Restriction endonuclease subunit S (PA2734), Pseudomonas aeruginosa

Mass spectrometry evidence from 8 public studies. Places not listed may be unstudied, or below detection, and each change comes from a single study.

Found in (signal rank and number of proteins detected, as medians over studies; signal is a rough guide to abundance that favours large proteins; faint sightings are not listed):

  intracellular in epithelial cells (Pseudomonas aeruginosa with Homo sapiens) [#220 of 4200 (1 study)]
  cultured cells (Pseudomonas aeruginosa with Pseudomonas phage phiKZ) [#660 of 3000 (2 studies)]
  cultured cells [#860 of 2900 (6 studies, 150 to 1300)]

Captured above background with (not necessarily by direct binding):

  probe-labelled, biotin-enriched proteins from Pseudomonas aeruginosa PAO1 cells; heme probe IW39 vs DMSO, cells grown in minimal medium: 2.4× (n=4)
  probe-labelled, biotin-enriched proteins from Pseudomonas aeruginosa PAO1 cells; heme probe IW02 vs DMSO: 2.3× (n=4)